## Mus musculus Kinesin-like protein KIF2C (Kif2c) [Q922S8]

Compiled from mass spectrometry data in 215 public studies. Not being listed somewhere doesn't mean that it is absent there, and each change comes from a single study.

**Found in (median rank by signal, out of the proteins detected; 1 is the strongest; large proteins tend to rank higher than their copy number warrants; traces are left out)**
- embryo	#970 of 5400 (2 studies, 640 to 1300)
- Th17 cells	#1100 of 6000 (1 study)
- B16-F10 cells	#1200 of 7400 (1 study)
- blood progenitor cells	#1400 of 8300 (1 study)
- spermatogonia	#1200 of 5900 (2 studies, 1100 to 1300)
- ML-1 cells	#1300 of 7000 (1 study)
- gastruloids	#1200 of 5000 (1 study)
- E0771 cells	#1300 of 6000 (1 study)
- CGR8 cells	#1300 of 6000 (1 study)
- MII oocytes	#1300 of 5200 (3 studies, 1200 to 1600)
- anterior presomitic mesoderm	#1600 of 7500 (1 study)
- retinal progenitor cells	#1300 of 4700 (1 study)
- spermatocytes	#1500 of 7000 (1 study)
- embryonic stem cells	#1300 of 4900 (26 studies, middle half 1000 to 1600)
- pluripotent stem cells	#1600 of 7000 (1 study)
- head	#1500 of 5800 (1 study)
- T cells	#1600 of 6800 (2 studies, 1400 to 1800)
- somites	#1700 of 7500 (1 study)
- lung adenocarcinoma cells	#1500 of 5500 (1 study)
- pre-B cells	#1100 of 3100 (1 study)
- posterior presomitic mesoderm	#1700 of 7400 (1 study)
- Th2 cells	#1700 of 7200 (2 studies, 1500 to 1900)
- lymph node T cells	#1700 of 7000 (1 study)
- mIMCD-3 cells	#1400 of 4700 (1 study)
- embryo head	#1800 of 7400 (1 study)
- LLC cells	#1600 of 5500 (1 study)
- round spermatids	#1700 of 6100 (2 studies, 1100 to 2300)
- late 1-cell embryo	#1600 of 5200 (2 studies, 1500 to 1600)
- cytotoxic T cells	#1800 of 6600 (5 studies, 1500 to 2400)
- Hepa 1-6 cells	#1800 of 6100 (2 studies, 1500 to 2000)
- 4-cell embryo	#1400 of 3600 (2 studies, 1300 to 1400)
- late 2-cell embryo	#1700 of 5200 (2 studies)
- testis	#2000 of 6600 (6 studies, 1500 to 4200)
- blastocyst	#1800 of 5200 (2 studies, 1600 to 1900)
- neuroblastoma tumor	#2200 of 8200 (2 studies, 2200 to 2300)
- CLU177 cells	#1600 of 4100 (1 study)
- NIH-3T3 cells	#2000 of 6200 (4 studies, 1600 to 2500)
- primary myoblasts	#1900 of 6000 (1 study)
- bone marrow pro/pre-B cells	#1600 of 4200 (1 study)
- CD8+ T cells	#2100 of 6800 (8 studies, middle half 1900 to 2400)
- B cells	#2200 of 7500 (1 study)
- induced regulatory T cells	#1600 of 3800 (1 study)
- KP-1 cells	#1600 of 3600 (1 study)
- N9 microglia	#2200 of 6300 (1 study)
- spinal cord neural stem cells	#2000 of 5400 (1 study)
- KPK cells	#1700 of 3700 (1 study)
- MEF cells	#2000 of 5100 (1 study)
- CD4+ T cells	#2400 of 7100 (5 studies, 1700 to 3800)
- C2C12 cells	#2200 of 6100 (2 studies, 1800 to 2700)
- fetal liver HSPCs	#1800 of 3800 (1 study)
- hematopoietic progenitor cells	#2400 of 6600 (1 study)
- oocytes	#1400 of 2000 (3 studies, 560 to 1500)
- BV-2 cells	#2400 of 6200 (3 studies, 1900 to 4400)
- MPC3 cells	#1600 of 2500 (1 study)
- MutuDC cells	#2500 of 6400 (1 study)
- cancer-associated fibroblasts	#2300 of 5500 (1 study)
- bone marrow inflammatory monocytes	#2600 of 6700 (1 study)
- MH22a cells	#2500 of 6300 (1 study)
- NSC-34 cells	#2500 of 6300 (1 study)
- activated T cells	#1500 of 2300 (1 study)
- embryonic fibroblasts	#2600 of 6500 (18 studies, middle half 1700 to 3100)
- activated splenocytes	#2300 of 5000 (1 study)
- muscle satellite cells	#1700 of 2700 (1 study)
- leukemia stem cells	#2600 of 6100 (2 studies, 2500 to 2700)
- pancreatic cancer organoids	#2400 of 5100 (1 study)
- neocortex	#2400 of 5100 (1 study)
- bone marrow monocytes	#2200 of 4100 (1 study)
- Ba/F3 cells	#2500 of 5300 (2 studies, 2000 to 3000)
- bone marrow	#3000 of 7600 (2 studies, 2700 to 3300)
- Pfa1 cells	#2200 of 4100 (1 study)
- thymus	#3200 of 7900 (2 studies, 2600 to 3700)
- Hoxb8 progenitor cells	#2500 of 4800 (1 study)
- Neuro-2a cells	#3000 of 6900 (3 studies, 2300 to 3100)
- BMA3.1A7 cells	#2700 of 5500 (1 study)
- muscle stem cells	#3000 of 6900 (1 study)
- bone marrow-derived macrophages	#3100 of 7100 (4 studies, 2500 to 5400)
- AML cells	#2700 of 5600 (1 study)
- forearm bone	#3000 of 6400 (1 study)
- immortalized bone marrow-derived macrophages	#3000 of 6300 (1 study)
- IMG microglial cells	#3300 of 7700 (2 studies, 2900 to 3700)
- hepatoma cells	#3500 of 8600 (1 study)
- T-cell blasts	#2400 of 4100 (1 study)
- spleen	#3400 of 7800 (6 studies, 2500 to 5100)
- femur	#3100 of 6200 (1 study)
- colon epithelial cells	#3100 of 6200 (2 studies, 1700 to 4500)
- J774A.1 cells	#3100 of 5900 (1 study)
- lung tumor	#2700 of 4400 (1 study)
- pelvis	#3200 of 6100 (1 study)
- intestinal organoids	#3000 of 5300 (2 studies, 2800 to 3300)
- tenocytes	#3300 of 6200 (1 study)
- preCFU-E bone marrow progenitors	#2900 of 4400 (1 study)
- immortalized macrophages	#3100 of 4900 (1 study)
- RAW264.7 cells	#3200 of 5300 (3 studies, 3000 to 4000)
- spinal cord stem cell cultures	#3900 of 7700 (1 study)
- fibroblasts	#3600 of 6400 (2 studies, 2000 to 5200)
- jejunum	#4200 of 7600 (2 studies, 3600 to 4700)
- B16 cells	#3600 of 5600 (1 study)
- kidney	#4200 of 6800 (1 study)
- γδT17 cells	#4000 of 6100 (1 study)
- small cell lung cancer cells	#3900 of 5700 (1 study)
- MIN6 cells	#5600 of 8300 (1 study)

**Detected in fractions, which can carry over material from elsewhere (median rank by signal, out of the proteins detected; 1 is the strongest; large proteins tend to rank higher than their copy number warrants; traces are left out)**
- embryonic stem cells, nuclear extract	#270 of 3200 (2 studies, 250 to 280)
- pachytene/diplotene/diakinesis spermatocytes, chromatin	#310 of 2000 (1 study)
- RAW264.7 cells, phagosomes	#490 of 2800 (1 study)
- pluripotent stem cells, chromatin	#710 of 5600 (1 study)
- embryonic stem cells, mitotic chromosomes	#550 of 3100 (1 study)
- embryonic stem cells, nucleus	#660 of 4200 (3 studies, 350 to 880)
- embryonic stem cells, chromatin	#630 of 3500 (5 studies, 570 to 750)
- stem cells, chromatin	#780 of 4300 (1 study)
- C2C12 cells, nucleus	#910 of 5800 (1 study)
- early differentiated embryonic stem cells, chromatin	#810 of 4200 (1 study)
- epiblast stem cells, chromatin	#880 of 4000 (1 study)
- bone marrow, cytoplasm	#2000 of 8000 (1 study)

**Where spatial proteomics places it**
- nuclear chromatin	E14TG2a cells
- chromatin	E14TG2a cells

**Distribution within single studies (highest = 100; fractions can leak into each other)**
- fractions of neural stem cells: nucleus 100, whole 34, cytosol 21
- fractions of 4T1 cells: motile vesicles 100, blebbisomes 47, large extracellular vesicles 35, small extracellular vesicles 34, down to 2800 g pellet 22

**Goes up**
- anti-CD40 (40 h) vs naive — B cells purified from lymph nodes of adult C57BL/6 mice — quantified only in CD40 (n=3)
- anti-CD40 + IL-4 (40 h) vs naive — B cells purified from lymph nodes of adult C57BL/6 mice — quantified only in CD40 + IL-4 (n=3)
- anti-IgM (40 h) vs naive — B cells purified from lymph nodes of adult C57BL/6 mice — quantified only in IgM (n=3)
- anti-IgM + anti-CD40 (40 h) vs naive — B cells purified from lymph nodes of adult C57BL/6 mice — quantified only in IgM + CD40 (n=3); this study has 2 more such comparisons
- Candida albicans infection (5 days) vs PBS injection — flow-sorted bone marrow neutrophils of adult mice — 6.1× (n=3)
- T-cadherin siRNA vs control siRNA — C2C12 mouse myotubes — 1.6× (n=4)
- interferon gamma vs untreated — cultured Kras-driven mouse cancer cells (PMXS vector control line) — 1.3× (n=3)
- CD3/CD28 stimulation for 48 h vs not stimulated, Foxk1 knockout — CD8+ T cells from wild-type mice — 37× (n=4)
- DSS colitis day 10 vs healthy — decellularized extracellular matrix of colon from mice — 4.9× (n=5)
- wild-type C. rodentium-attached cells (6 dpi) vs uninfected — EpCAM+ colonic epithelial cells sorted from distal colon of C57BL/6 mice — 1.6× (n=3)
- CRM12 C. rodentium-attached cells (6 dpi) vs uninfected — EpCAM+ colonic epithelial cells sorted from distal colon of C57BL/6 mice — 1.6× (n=3)
- CYLD-deficient vs wild-type, day 4 of reprogramming — mouse embryonic fibroblasts and early iPSC colonies during reprogramming with Yamanaka factors — 1.6× (n=3)
- 24 h of epiblast-like cell induction vs untreated — mouse embryonic stem cells (E14TG2a) differentiated towards epiblast-like cells — 1.5× (n=4)
- 48 h of epiblast-like cell induction vs untreated — mouse embryonic stem cells (E14TG2a) differentiated towards epiblast-like cells — 1.5× (n=4)
- epiblast-like cells (48 h differentiation) vs naive embryonic stem cells, both wild type — epiblast-like cells differentiated for 48 h from mouse J1 embryonic stem cells vs naive mouse J1 embryonic stem cells cultured in 2i/LIF — 1.7× (n=3)
- Kras G12D induction (doxycycline 24 h) vs uninduced — mouse iKras pancreatic ductal adenocarcinoma cells — 2.7× (n=2)
- wild-type Citrobacter rodentium infection vs uninfected — intestinal epithelial cells isolated from the colon of mice — 2.4× (n=2)
- low arginine vs normal arginine medium, both with DMSO — mouse MBEC4 brain microvascular endothelial cells — 1.6× (n=3)
- Mettl9 knockout vs wild type — neural stem cells differentiated in culture from mouse E14 embryonic stem cells — 1.5× (n=3)
- Erk1 R84S vs wild-type Erk1, day 3 — NIH3T3 mouse fibroblast stable clones expressing human Erk1 — 1.6× (n=3)
- G2 and M phase vs G1 phase — mouse NIH3T3 fibroblasts, fixed and sorted by cell cycle phase — 1.5× (n=4)
- postnatal day 15 vs day 10 — oocytes isolated from mouse ovaries — 5.1× (n=6)
- RANKL vs no RANKL, both with M-CSF and arginine — preosteoclasts derived from mouse bone marrow cells cultured with M-CSF — quantified only in RANKL + Arg (n=4)
- Psmb7 knockout vs ROSA control knockout, both stimulated with LPS — RAW264.7-Dox-Cas9 mouse macrophage cells with Cas9 induced by doxycycline — 1.9× (n=3)
- Maea conditional knockout (Vav1-Cre) vs wild type — sorted blood reticulocytes of mice — 1.6× (n=2)

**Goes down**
- Eif4a1 knockout vs wild type — splenic B cells from Cd23-cre mice activated for 24 h on CD40L-expressing feeder cells with IL-4 — 3× (n=3)
- rapamycin vs no rapamycin, both with anti-IgM + anti-CD40 + IL-4 — primary B cells from mouse lymph nodes, activated in culture — quantified only in IgM+CD40+IL-4 (n=3)
- quizartinib (24 h) vs untreated — mouse Ba/F3 cells expressing FLT3-ITD with the insertion in the juxtamembrane domain — 2.1× (n=4)
- mTOR inhibitor (5 days) vs normal E4.5 — single pre-implantation mouse embryos — 2.7× (n=4)
- FOXO inhibitor vs none, both with L-carnitine under mTOR inhibitor for 5 days — single pre-implantation mouse embryos — 3.8× (n=5)
- leukemia with homozygous mutant IL7R vs control pro/pre-B cells — sorted CD45-intermediate B220-intermediate IgM-negative pro- and pre-B cell precursors from bone marrow of mice — 1.6× (n=3)
- 24 h starvation vs untreated — cultured Kras-driven mouse cancer cells (PMXS vector control line) — 1.4× (n=3)
- cycloheximide (9 h) vs untreated (9 h) — cultured early preimplantation embryos of mice — 2× (n=2)
- cycloheximide (12 h) vs untreated (12 h) — cultured early preimplantation embryos of mice — 3.1× (n=2)
- Elp3 knockout vs control, both DMSO — mouse EPP2 pancreatic cancer cells with doxycycline-induced Cas9 — 1.6× (n=5)
- Ctu1 knockout vs control, both with 50 nM rapamycin — mouse EPP2 pancreatic cancer cells with doxycycline-induced Cas9 — 2× (n=5)
- Elp3 knockout vs control, both with 50 nM rapamycin — mouse EPP2 pancreatic cancer cells with doxycycline-induced Cas9 — 2.2× (n=5)
- 50 nM rapamycin (40 h) vs DMSO in Ctu1 knockout cells — mouse EPP2 pancreatic cancer cells with doxycycline-induced Cas9 — 1.9× (n=5)
- 50 nM rapamycin (40 h) vs DMSO in Elp3 knockout cells — mouse EPP2 pancreatic cancer cells with doxycycline-induced Cas9 — 1.7× (n=5)
- 96 h vs 0 h — mouse embryonic stem cell-derived gastruloids — 1.8× (n=3)
- 120 h vs 0 h — mouse embryonic stem cell-derived gastruloids — 1.5× (n=3)
- day 4 neutrophils vs day 0 progenitors, control cells — neutrophils differentiated from mouse Hoxb8 cells for 4 days vs mouse Hoxb8 cell-derived progenitors, before differentiation — 2× (n=3)
- differentiated enterocyte-like state (Wnt inhibition with IWP-2) vs crypt-like state (Wnt stimulation with CHIR99021) — mini-gut organoids grown from mouse Lgr5+ intestinal stem cells in Matrigel — 5.9× (n=3)
- differentiated (Wnt inhibition, IWP-2) vs crypt-like (Wnt stimulation, CHIR99021) — mini-gut organoids grown in Matrigel from mouse Lgr5+ intestinal stem cells — 5.9× (n=3)
- Mycobacterium tuberculosis infection (MOI 5, 24 h) vs uninfected — J774.2 mouse macrophage cells — 2.6× (n=3)
- 4 weeks vs 1 week of age — liver of C57BL/6J mice — 3× (n=10)
- LPS (100 ng/ml, 24 h) vs untrained — macrophages differentiated in culture from mouse Hoxb8 progenitors with M-CSF — quantified only in untrained (n=4)
- poly(I:C) (10 µg/ml, 24 h) vs untrained — macrophages differentiated in culture from mouse Hoxb8 progenitors with M-CSF — quantified only in untrained (n=4)
- IgE and IL-4 vs untreated — cultured primary mouse mast cells — 2.1× (n=4)
- IgE and IL-33 vs untreated — cultured primary mouse mast cells — 1.7× (n=4)
- IL-4 and IL-33 vs untreated — cultured primary mouse mast cells — 1.6× (n=4)
- IgE, IL-4 and IL-33 vs untreated — cultured primary mouse mast cells — 2.8× (n=4)
- 4F mini-oocytes (day 21) vs in vivo fully grown oocytes — oocyte-like cells (mini-oocytes) induced in culture from mouse embryonic stem cells vs fully grown oocytes collected from ovaries of mice — 2.4× (n=3)
- 8F mini-oocytes (day 21) vs in vivo fully grown oocytes — oocyte-like cells (mini-oocytes) induced in culture from mouse embryonic stem cells vs fully grown oocytes collected from ovaries of mice — 3.1× (n=3)
- CpG vs mock — MutuDC dendritic cell line from mouse — 1.8× (n=3)
- E15.5 vs E14 — neocortex lysate of CD-1 mice — 2.4× (n=3)
- day 3 vs day 1 after plating, wild-type Erk1 — NIH3T3 mouse fibroblast stable clones expressing human Erk1 — 1.6× (n=3)
- IFN-γ activation vs resting — phagosomes isolated from RAW264.7 mouse macrophages — 4× (n=3)
- LPS vs untreated, in ROSA control knockout cells — RAW264.7-Dox-Cas9 mouse macrophage cells with Cas9 induced by doxycycline — 3.2× (n=3)
- round spermatids vs late diplotene spermatocytes — sorted male germ cells from mouse testis — 1.8× (n=3)
- 4 weeks vs 1 week of age — spleen of C57BL/6J mice — 2.5× (n=10)
- 8 weeks vs 4 weeks of age — spleen of C57BL/6J mice — 2.1× (n=10)
- Mov10l1 conditional knockout vs littermate control — testes of adult mice — 2.5× (n=5)

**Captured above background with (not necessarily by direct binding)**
- anti-GR pull-down vs IgG pull-down, in wild-type cells — anti-GR ChIP pull-downs from mouse embryonic fibroblasts — quantified only in wild-type GR (n=3)
- TET1 pull-down from wild-type cells vs Tet1 knockout cells — anti-TET1 ChIP-MS pull-downs from mouse embryonic stem cells grown in serum plus LIF — 2.1× (n=3)
- HA-ZKSCAN3 pull-down vs GFP-expressing cells — anti-HA pull-downs from mouse embryonic stem cells — quantified only in HA-ZKSCAN3 (n=3)
- POLE3-TurboID pull-down vs control — streptavidin pull-downs of biotinylated proteins from S-phase synchronized mouse NIH3T3 cells — quantified only in POLE3 (n=2)
- 5' triphosphate dsRNA vs 5' hydroxyl dsRNA — nucleic acid affinity pull-downs from lysates of mouse RAW 264.7 macrophages — quantified only in dsRNA-PPP (n=4)

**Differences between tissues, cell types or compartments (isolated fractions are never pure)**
- MoVes vs small EVs — extracellular vesicles from mouse 4T1 breast cancer cells — 3.1× higher (n=3)
- MoVes vs large EVs — extracellular vesicles from mouse 4T1 breast cancer cells — 2.5× higher (n=3)
- CD11b-high vs CD11b-low precursors, both from control mice — Mus musculus bone marrow monocytes — 1.9× lower (n=4)
- nuclear extract vs cytosolic fraction — fractions of E14 mouse embryonic stem cells — 14× higher (n=2)
- nucleus vs whole cell input — mouse neural stem cells — 2.9× higher (n=4)
- nucleus vs cytosol — mouse neural stem cells — 4.7× higher (n=4)

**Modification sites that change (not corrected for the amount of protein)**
- S19 phosphorylation (Q922S8): HBSS starvation (1 h) vs fed DMEM, in ULK1-re-expressing cells — ULK1/ULK2 double knockout mouse embryonic fibroblasts — 1.8× higher (n=5)
- Y219 phosphotyrosine (Q922S8): Fgfr2 lacking exon 18 vs full-length Fgfr2 — mouse NMuMG mammary epithelial cells stably expressing the indicated construct — 2.5× lower (n=3)